Proteins in the culture medium of rat PC12 pheochromocytoma cells [1-303 of 1214]

PC12 is a rat adrenal pheochromocytoma line with neuroendocrine, sympathetic-neuron-like features, widely used to study regulated secretion and neurite growth. Proteins were collected from the medium conditioned by wild-type PC12 cells to profile what the cells release, whether through classical secretory routes, dense-core granules or unconventional routes such as secretory autophagy and extracellular vesicles.

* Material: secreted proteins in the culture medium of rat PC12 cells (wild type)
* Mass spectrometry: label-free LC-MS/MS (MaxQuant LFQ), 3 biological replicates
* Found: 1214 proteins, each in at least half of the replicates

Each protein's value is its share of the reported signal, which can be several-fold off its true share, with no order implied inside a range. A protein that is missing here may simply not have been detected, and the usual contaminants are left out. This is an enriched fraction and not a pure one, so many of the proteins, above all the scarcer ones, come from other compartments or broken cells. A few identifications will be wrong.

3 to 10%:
* Actg1
* Chgb

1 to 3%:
* Actn1
* Aldoa
* Anxa2
* Atp1a1
* Chga
* Dpysl3
* Fabp5
* H3-3b
* Hsp90ab1
* Hspa8
* Ldha
* Pkm
* Ppia
* Prph
* Scg2
* Th
* Tuba1b
* Vgf

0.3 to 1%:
* Arhgdia
* Atp5f1a
* Atp5f1b
* Cadm1
* Calm3/Calm2/Calm1
* Cfl1
* Cltc
* Clu
* Cst3
* Dpysl2
* Dync1h1
* Eef1a1
* Eef2
* Eno1
* Fasn
* Fdps
* Gapdh
* H2aj/H2ac25
* H2bc1
* H4c2
* Hsp90aa1
* Hspa5
* Krt18
* Krt8
* Ldlr
* Lgals1
* Map1b
* Mdh1
* Msn
* Myh9
* Nme1
* Nucb1
* Pebp1
* Pgk1
* Rps27a/Uba52/Ubb/…
* Sptan1
* Tkt
* Tpm3
* Tubb4b
* Uchl1
* Ywhae
* Ywhag
* Ywhah
* Ywhaq
* Ywhaz

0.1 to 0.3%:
* Acat2
* Acly
* Aco2
* Actn4
* Akr1b1
* App
* Arfip1
* Basp1
* Calr
* Cct3
* Clic1
* Clstn1
* Csrp1
* Ctsd
* Ctsl
* Dbi
* Dstn
* Epcam
* Fkbp1a
* Fscn1
* Gdi1
* Glg1
* Gnao1
* Gnb1
* Gnb2
* Got2
* Gsn
* H1-4
* Hnrnph1
* Hnrnpu
* Hsp90b1
* Hspa4
* Hspa9
* Hspb1
* Hspd1
* Idh1
* Itga1
* Itgb1
* L1cam
* Lmna
* Mcam
* Mdh2
* Myh10
* Myl6
* Ncl
* Nefm
* Ntn1
* P4hb
* Pc
* Pdia3
* Pfn1
* Pgam1
* Plec
* Prdx1
* Prdx2
* Ptma
* Ptprn
* Rab11b/Rab11a
* Rac1
* Ran/Rasl2-9
* Rps3
* Scg3
* Set
* Slit3
* Sod1
* Tagln2
* Thy1
* Tnr
* Tpi1
* Tpm4
* Tubb2b
* Tubb5
* Txn
* Txnl1
* Uba1
* Vat1
* Vcp
* Vdac1
* Vdac2
* Wdr1
* Ywhab

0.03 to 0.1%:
* Actr3
* Aebp1
* Agrn
* Anxa4
* Anxa5
* Anxa6
* Ap2b1
* Aprt
* Arf1/Arf3/Arf2
* Atic
* Atp1b1
* Atp2b1
* Atp5f1d
* Atp6ap2
* Atp6v0a1
* Atp6v1b2
* B2m
* Bsg
* C1qbp
* C3
* Canx
* Cap1
* Capn2
* Cbr1
* Cct2
* Cct4
* Cct5
* Cdc37
* Cdh2
* Ckb
* Cs
* Ctsb
* Dars1
* Ddc
* Ddx39b
* Dld
* Dpp3
* Dpp7
* Dpysl5
* Dync1i2
* Dynlrb1
* Eef1a2
* Eef1g
* Eif4a2
* Eif5a
* Emb
* Eno2
* Esyt1
* Etfa
* Fen1
* Flot2
* Fn1
* Gaa
* Gdi2
* Glod4
* Glud1
* Gmfb
* Gnai2
* Gnaq
* Gnas
* Got1
* Gpi
* Grn
* Gstm1
* Hint1
* Hk1
* Hmgb1
* Hnrnpa2b1
* Hnrnpa3
* Hnrnpk
* Hprt1
* Hspe1
* Hsph1
* Hyou1
* Idh3a
* Igfbp6
* Ina
* Kif5b
* Lap3
* Lgals3
* Lgals3bp
* Lpl
* Map4
* Mapt
* Mtpn
* Mvd
* Myl12b
* Ncam1
* Nefl
* Nisch
* Nme2
* Npm1
* Nsf
* Nsfl1c
* Pabpc1
* Pafah1b1
* Park7
* Pcsk1n
* Pdhb
* Pfn2
* Prdx4
* Prdx6
* Psap
* Psma1
* Psma3
* Psma5
* Psma6
* Rab1A
* Rab6a
* Rack1
* Rad23b
* Rnh1
* Rpl12
* Rpl18
* Rpl6
* Rpn1
* Rpn2
* Rps11
* Rps2
* Rps20
* Rps3a
* Rps6
* Rps8
* Rpsa
* RT1-Aw2
* Rtn4
* Sars1
* Scn3b
* Septin7
* Skp1
* Slc25a3
* Slc25a4
* Slc25a5
* Slc26a3
* Slc3a2
* Snap25
* Snd1
* Stip1
* Stxbp1
* Sumo2
* Syn2
* Syp
* Taldo1
* Tcn2
* Tcp1
* Timp2
* Tpt1
* Trpv2
* Tubb3
* Tufm
* Twf1
* Ube2n
* Vamp2/Vamp3
* Vars1
* Vcl
* Vwa5a
* Ybx1

Dense-core granule cargoes are prominent, including secretogranin-1 (chromogranin B), secretogranin-2, VGF and chromogranin A, alongside tyrosine hydroxylase and the neuronal intermediate filament peripherin, all hallmarks of this catecholaminergic line. Many abundant cytoplasmic proteins (actin, tubulin, glycolytic enzymes, HSP90, 14-3-3 proteins) and histones are also present, which may reflect vesicle-mediated release but can also come from damaged or dying cells in the culture.